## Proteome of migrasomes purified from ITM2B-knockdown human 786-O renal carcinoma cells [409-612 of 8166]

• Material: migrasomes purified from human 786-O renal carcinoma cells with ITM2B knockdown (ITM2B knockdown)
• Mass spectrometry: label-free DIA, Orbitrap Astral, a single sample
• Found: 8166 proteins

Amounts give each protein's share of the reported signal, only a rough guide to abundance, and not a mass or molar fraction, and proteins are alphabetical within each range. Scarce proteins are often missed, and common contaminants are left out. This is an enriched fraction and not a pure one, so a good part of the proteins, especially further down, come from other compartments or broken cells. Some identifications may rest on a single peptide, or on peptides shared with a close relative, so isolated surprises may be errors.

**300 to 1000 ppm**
Actin-related protein 2 (ACTR2): usual location: cytoplasm and cytoskeleton; Actin-related protein 3 (ACTR3): usual location: cytoplasm and cytoskeleton; Gamma-adducin (ADD3): usual location: cytoplasm and cytoskeleton; Delta-1-pyrroline-5-carboxylate synthase (ALDH18A1): usual location: mitochondrion; AP-2 complex subunit beta (AP2B1): usual location: cell membrane and membrane; Acylamino-acid-releasing enzyme (APEH): usual location: cytoplasm; ATPase family AAA domain-containing protein 3B (ATAD3B): usual location: mitochondrion; Sarcoplasmic/endoplasmic reticulum calcium ATPase 2 (ATP2A2): usual location: endoplasmic reticulum and sarcoplasmic reticulum membrane; ATP synthase F(0) complex subunit e, mitochondrial (ATP5ME): usual location: mitochondrion; ATP synthase peripheral stalk subunit d, mitochondrial (ATP5PD): usual location: mitochondrion; B-cell receptor-associated protein 31 (BCAP31): usual location: endoplasmic reticulum; C4b-binding protein alpha chain (C4BPA): usual location: secreted; F-actin-capping protein subunit alpha-2 (CAPZA2); T-complex protein 1 subunit eta (CCT7): usual location: cytoplasm; MICOS complex subunit MIC19 (CHCHD3): usual location: mitochondrion and cytoplasm; Chloride intracellular channel protein 4 (CLIC4): usual location: cytoplasm and cytoskeleton; Collagen alpha-3(VI) chain (COL6A3): usual location: secreted and extracellular space; Procollagen galactosyltransferase 1 (COLGALT1): usual location: endoplasmic reticulum; Coatomer subunit gamma-1 (COPG1): usual location: cytoplasm and Golgi; Coronin-1C (CORO1C): usual location: cell membrane and cell projection; Coactosin-like protein (COTL1): usual location: cytoplasm and cytoskeleton; Beta/gamma crystallin domain-containing protein 1 (CRYBG1); Drebrin-like protein (DBNL): usual location: cytoplasm and cytoskeleton; ATP-dependent RNA helicase DDX39A (DDX39A): usual location: nucleus and cytoplasm; Probable ATP-dependent RNA helicase DDX5 (DDX5): usual location: nucleus and nucleolus; Delta(24)-sterol reductase (DHCR24): usual location: endoplasmic reticulum and Golgi; Dehydrogenase/reductase SDR family member 4 (DHRS4): usual location: peroxisome and nucleus; Dihydrolipoyllysine-residue succinyltransferase component of 2-oxoglutarate dehydrogenase complex, mitochondrial (DLST): usual location: mitochondrion and nucleus; Dedicator of cytokinesis protein 1 (DOCK1): usual location: cytoplasm and membrane.
Dedicator of cytokinesis protein 7 (DOCK7): usual location: cell projection and axon; Dihydropyrimidinase-related protein 3 (DPYSL3): usual location: cytoplasm and cell projection; Cytoplasmic dynein 1 heavy chain 1 (DYNC1H1): usual location: cytoplasm and cytoskeleton; Eukaryotic translation initiation factor 6 (EIF6): usual location: cytoplasm and nucleus; Band 4.1-like protein 2 (EPB41L2): usual location: cytoplasm and cytoskeleton; DNA excision repair protein ERCC-6-like (ERCC6L): usual location: chromosome and centromere; Erlin-2 (ERLIN2): usual location: endoplasmic reticulum; ERO1-like protein alpha (ERO1A): usual location: endoplasmic reticulum and Golgi; Electron transfer flavoprotein subunit alpha, mitochondrial (ETFA): usual location: mitochondrion; Fumarate hydratase, mitochondrial (FH): usual location: mitochondrion and cytoplasm; Peptidyl-prolyl cis-trans isomerase FKBP2 (FKBP2): usual location: endoplasmic reticulum; Glycine cleavage system H protein, mitochondrial (GCSH): usual location: mitochondrion; Gem-associated protein 5 (GEMIN5): usual location: nucleus and nucleoplasm; Guanine nucleotide-binding protein G(i) subunit alpha-3 (GNAI3): usual location: cytoplasm and cell membrane; Guanine nucleotide-binding protein G(q) subunit alpha (GNAQ): usual location: cell membrane and Golgi; Glycerol-3-phosphate dehydrogenase, mitochondrial (GPD2): usual location: mitochondrion; Glutathione peroxidase 1 (GPX1): usual location: cytoplasm and mitochondrion; Adenosine 5'-monophosphoramidase HINT1 (HINT1): usual location: cytoplasm and nucleus; Heterogeneous nuclear ribonucleoproteins C1/C2 (HNRNPC): usual location: nucleus; Heterogeneous nuclear ribonucleoprotein D-like (HNRNPDL): usual location: nucleus and cytoplasm; Heterogeneous nuclear ribonucleoprotein U (HNRNPU): usual location: nucleus and chromosome; 3-hydroxyacyl-CoA dehydrogenase type-2 (HSD17B10): usual location: mitochondrion; Very-long-chain 3-oxoacyl-CoA reductase (HSD17B12): usual location: endoplasmic reticulum; Heat shock 70 kDa protein 4L (HSPA4L): usual location: cytoplasm and nucleus; Isocitrate dehydrogenase [NAD] subunit alpha, mitochondrial (IDH3A): usual location: mitochondrion; Importin-7 (IPO7): usual location: cytoplasm and nucleus; Integrin beta-3 (ITGB3): usual location: cell membrane and cell projection; Lysosome-associated membrane glycoprotein 1 (LAMP1): usual location: lysosome and endosome membrane; Lysosome-associated membrane glycoprotein 2 (LAMP2): usual location: lysosome and endosome membrane.
LIM and SH3 domain protein 1 (LASP1): usual location: cytoplasm and cell cortex; Mitochondrial proton/calcium exchanger protein (LETM1): usual location: mitochondrion; Vesicular integral-membrane protein VIP36 (LMAN2): usual location: endoplasmic reticulum and Golgi; Low-density lipoprotein receptor-related protein 12 (LRP12): usual location: membrane and coated pit; Mitogen-activated protein kinase 1 (MAPK1): usual location: cytoplasm and cytoskeleton; Malate dehydrogenase, cytoplasmic (MDH1): usual location: cytoplasm and cytosol; MICOS complex subunit MIC13 (MICOS13): usual location: mitochondrion; Cytochrome b (MT-CYB): usual location: mitochondrion; Mitochondrial carrier homolog 2 (MTCH2): usual location: mitochondrion; Unconventional myosin-Ib (MYO1B); Myoferlin (MYOF): usual location: cell membrane and nucleus; Nucleosome assembly protein 1-like 4 (NAP1L4): usual location: nucleus and cytoplasm; 5'-nucleotidase (NT5E): usual location: cell membrane; Polyadenylate-binding protein 1 (PABPC1): usual location: cytoplasm and stress granule; Phosphatidylinositol 4-phosphate 3-kinase C2 domain-containing subunit alpha (PIK3C2A): usual location: cell membrane and cytoplasmic vesicle; Plastin-3 (PLS3): usual location: cytoplasm; Proteasome subunit beta type-6 (PSMB6): usual location: cytoplasm and nucleus; Proteasome subunit beta type-8 (PSMB8): usual location: cytoplasm and nucleus; 26S proteasome non-ATPase regulatory subunit 13 (PSMD13); Pyrroline-5-carboxylate reductase 1, mitochondrial (PYCR1): usual location: mitochondrion; Pyrroline-5-carboxylate reductase 2 (PYCR2): usual location: cytoplasm and mitochondrion; Ras-related protein Rab-7a (RAB7A): usual location: cytoplasmic vesicle and phagosome membrane; Ras-related C3 botulinum toxin substrate 1 (RAC1): usual location: cell membrane and melanosome; Ran-specific GTPase-activating protein (RANBP1); Protein RER1 (RER1): usual location: Golgi; Large ribosomal subunit protein uL1 (RPL10A): usual location: cytoplasm; Large ribosomal subunit protein eL22 (RPL22): usual location: cytoplasm; Large ribosomal subunit protein uL14 (RPL23): usual location: cytoplasm; Large ribosomal subunit protein uL15 (RPL27A): usual location: cytoplasm.
Large ribosomal subunit protein eL28 (RPL28): usual location: cytoplasm; Large ribosomal subunit protein uL3 (RPL3): usual location: nucleus and nucleolus; Large ribosomal subunit protein eL30 (RPL30): usual location: cytoplasm; Large ribosomal subunit protein eL33 (RPL35A): usual location: cytoplasm; Large ribosomal subunit protein uL30 (RPL7): usual location: cytoplasm; Small ribosomal subunit protein uS15 (RPS13): usual location: cytoplasm and nucleus; Small ribosomal subunit protein uS12 (RPS23): usual location: cytoplasm and cytosol; Small ribosomal subunit protein eS24 (RPS24): usual location: cytoplasm and nucleus; Small ribosomal subunit protein eS28 (RPS28): usual location: cytoplasm and cytosol; Signal peptidase complex catalytic subunit SEC11A (SEC11A): usual location: endoplasmic reticulum; Protein transport protein Sec61 subunit alpha isoform 1 (SEC61A1): usual location: endoplasmic reticulum; Electrogenic aspartate/glutamate antiporter SLC25A13, mitochondrial (SLC25A13): usual location: mitochondrion; Mitochondrial adenyl nucleotide antiporter SLC25A24 (SLC25A24): usual location: mitochondrion; Signal peptidase complex subunit 2 (SPCS2): usual location: endoplasmic reticulum; Signal peptidase complex subunit 3 (SPCS3): usual location: endoplasmic reticulum; Sulfide:quinone oxidoreductase, mitochondrial (SQOR): usual location: mitochondrion; Serrate RNA effector molecule homolog (SRRT): usual location: nucleus and nucleoplasm; Translocon-associated protein subunit delta (SSR4): usual location: endoplasmic reticulum; Activated RNA polymerase II transcriptional coactivator p15 (SUB1): usual location: nucleus; Transaldolase (TALDO1): usual location: nucleus and cytoplasm; Threonine--tRNA ligase 1, cytoplasmic (TARS1): usual location: cytoplasm; Tubulin-specific chaperone A (TBCA): usual location: cytoplasm and cytoskeleton; Transcription factor A, mitochondrial (TFAM): usual location: mitochondrion; Mitochondrial import inner membrane translocase subunit TIM44 (TIMM44): usual location: mitochondrion; Talin-1 (TLN1): usual location: cell projection and ruffle membrane; Transmembrane emp24 domain-containing protein 2 (TMED2): usual location: cytoplasmic vesicle membrane and cytoplasmic vesicle; Transmembrane emp24 domain-containing protein 5 (TMED5): usual location: endoplasmic reticulum and Golgi; Thioredoxin-related transmembrane protein 1 (TMX1): usual location: endoplasmic reticulum and mitochondrion; Translationally-controlled tumor protein (TPT1): usual location: cytoplasm.
E3 ubiquitin/ISG15 ligase TRIM25 (TRIM25): usual location: cytoplasm and stress granule; Translin (TSN): usual location: cytoplasm and nucleus; Terminal uridylyltransferase 4 (TUT4): usual location: nucleus and cytoplasm; Thioredoxin domain-containing protein 12 (TXNDC12): usual location: endoplasmic reticulum; Thioredoxin reductase 1, cytoplasmic (TXNRD1): usual location: cytoplasm and nucleus; Transitional endoplasmic reticulum ATPase (VCP): usual location: cytoplasm and cytosol; WD repeat-containing protein 35 (WDR35): usual location: cytoplasm and cytoskeleton; 14-3-3 protein eta (YWHAH).

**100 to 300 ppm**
Cytosolic acyl coenzyme A thioester hydrolase (ACOT7): usual location: cytoplasm and cytosol; Actin, alpha skeletal muscle (ACTA1): usual location: cytoplasm and cytoskeleton; Alcohol dehydrogenase class-3 (ADH5): usual location: cytoplasm; Adenosylhomocysteinase (AHCY): usual location: cytoplasm and melanosome; Aldo-keto reductase family 1 member A1 (AKR1A1): usual location: cytoplasm and cytosol; Aldehyde dehydrogenase X, mitochondrial (ALDH1B1): usual location: mitochondrion; Fructose-bisphosphate aldolase C (ALDOC); Sodium/potassium-transporting ATPase subunit beta-1 (ATP1B1): usual location: cell membrane and apical cell membrane; ATPase inhibitor, mitochondrial (ATP5IF1): usual location: mitochondrion; Uncharacterized protein C1orf50 (C1orf50); Calcium-regulated heat-stable protein 1 (CARHSP1): usual location: cytoplasm and p-body; Caveolae-associated protein 1 (CAVIN1): usual location: membrane and caveola; Clathrin light chain A (CLTA): usual location: cytoplasmic vesicle membrane and membrane; Cytochrome c oxidase subunit 6B1 (COX6B1): usual location: mitochondrion.
Cytochrome b5 type B (CYB5B): usual location: mitochondrion; 2,4-dienoyl-CoA reductase [(3E)-enoyl-CoA-producing], mitochondrial (DECR1): usual location: mitochondrion; 2-oxoadipate dehydrogenase complex component E1 (DHTKD1): usual location: mitochondrion; Enoyl-CoA delta isomerase 1, mitochondrial (ECI1): usual location: mitochondrion; EF-hand domain-containing protein D2 (EFHD2): usual location: membrane raft; EH domain-containing protein 4 (EHD4): usual location: early endosome membrane and recycling endosome membrane; Eukaryotic translation initiation factor 3 subunit F (EIF3F): usual location: cytoplasm; Very long chain fatty acid elongase 5 (ELOVL5): usual location: endoplasmic reticulum and cell projection; Endoplasmic reticulum resident protein 29 (ERP29): usual location: endoplasmic reticulum and melanosome; Peptidyl-prolyl cis-trans isomerase FKBP4 (FKBP4): usual location: cytoplasm and cytosol; Peptidyl-prolyl cis-trans isomerase FKBP9 (FKBP9): usual location: endoplasmic reticulum; Flotillin-2 (FLOT2): usual location: cell membrane and membrane; Aspartate aminotransferase, cytoplasmic (GOT1): usual location: cytoplasm; HEAT repeat-containing protein 1 (HEATR1): usual location: nucleus and nucleolus.
Hypoxanthine-guanine phosphoribosyltransferase (HPRT1): usual location: cytoplasm; Heat shock 70 kDa protein 4 (HSPA4): usual location: cytoplasm; Far upstream element-binding protein 2 (KHSRP): usual location: nucleus and cytoplasm; Membrane-bound acylglycerophosphatidylinositol O-acyltransferase MBOAT7 (MBOAT7): usual location: endoplasmic reticulum; MICOS complex subunit MIC10 (MICOS10): usual location: mitochondrion; Proliferation marker protein Ki-67 (MKI67): usual location: chromosome and nucleus; Malectin (MLEC): usual location: endoplasmic reticulum; Nascent polypeptide-associated complex subunit alpha, muscle-specific form (NACA): usual location: cytoplasm and nucleus; N-acetylneuraminate-9-phosphate synthase (NANS); Protein Niban 2 (NIBAN2): usual location: cytoplasm and cytosol; N-myc-interactor (NMI): usual location: cytoplasm and nucleus; Nicotinamide N-methyltransferase (NNMT): usual location: cytoplasm; 5'-nucleotidase domain-containing protein 3 (NT5DC3); Nuclear pore glycoprotein p62 (NUP62): usual location: nucleus and nuclear pore complex.
Pyruvate dehydrogenase E1 component subunit alpha, somatic form, mitochondrial (PDHA1): usual location: mitochondrion; 1-phosphatidylinositol 4,5-bisphosphate phosphodiesterase gamma-1 (PLCG1): usual location: cell projection and lamellipodium; Inorganic pyrophosphatase (PPA1): usual location: cytoplasm; Serine/threonine-protein phosphatase PP1-beta catalytic subunit (PPP1CB): usual location: cytoplasm and nucleus; Peroxiredoxin-2 (PRDX2): usual location: cytoplasm; Protein kinase C delta type (PRKCD): usual location: cytoplasm and perinuclear region; Proteasome subunit alpha type-2 (PSMA2): usual location: cytoplasm and nucleus; Proteasome subunit beta type-2 (PSMB2): usual location: cytoplasm and nucleus; 26S proteasome non-ATPase regulatory subunit 11 (PSMD11): usual location: nucleus and cytoplasm; Polypyrimidine tract-binding protein 1 (PTBP1): usual location: nucleus; Ras-related protein Ral-A (RALA): usual location: cell membrane and cleavage furrow; Rhophilin-2 (RHPN2): usual location: cytoplasm and perinuclear region; E3 ubiquitin-protein ligase RNF213 (RNF213): usual location: cytoplasm and cytosol; Large ribosomal subunit protein eL13 (RPL13): usual location: cytoplasm.
Large ribosomal subunit protein eL20 (RPL18A): usual location: cytoplasm; Large ribosomal subunit protein eL24 (RPL24): usual location: cytoplasm; Large ribosomal subunit protein uL24 (RPL26): usual location: cytoplasm; Large ribosomal subunit protein eL38 (RPL38): usual location: cytoplasm; Large ribosomal subunit protein uL18 (RPL5): usual location: cytoplasm and nucleus; Large ribosomal subunit protein uL6 (RPL9): usual location: cytoplasm; Small COPII coat GTPase SAR1A (SAR1A): usual location: endoplasmic reticulum and Golgi; Septin-11 (SEPTIN11): usual location: cytoplasm and cytoskeleton; Septin-9 (SEPTIN9): usual location: cytoplasm and cytoskeleton; Equilibrative nucleoside transporter 1 (SLC29A1): usual location: basolateral cell membrane and apical cell membrane; Probable RNA polymerase II nuclear localization protein SLC7A6OS (SLC7A6OS): usual location: cytoplasm and nucleus; SRA stem-loop-interacting RNA-binding protein, mitochondrial (SLIRP): usual location: mitochondrion and nucleus; Spectrin alpha chain, non-erythrocytic 1 (SPTAN1): usual location: cytoplasm and cytoskeleton; Spectrin beta chain, non-erythrocytic 1 (SPTBN1): usual location: cytoplasm and cytoskeleton.
Dolichyl-diphosphooligosaccharide--protein glycosyltransferase subunit STT3B (STT3B): usual location: endoplasmic reticulum; Surfeit locus protein 4 (SURF4): usual location: endoplasmic reticulum and Golgi; Very-long-chain enoyl-CoA reductase (TECR): usual location: endoplasmic reticulum; Transmembrane 9 superfamily member 3 (TM9SF3): usual location: membrane; Protein disulfide-isomerase TMX3 (TMX3): usual location: endoplasmic reticulum; Tetratricopeptide repeat protein 27 (TTC27); TELO2-interacting protein 1 homolog (TTI1): usual location: cytoplasm; Ubiquitin-conjugating enzyme E2 variant 1 (UBE2V1): usual location: nucleus; Cytochrome b-c1 complex subunit 7 (UQCRB): usual location: mitochondrion; CAAX prenyl protease 1 homolog (ZMPSTE24): usual location: endoplasmic reticulum and nucleus.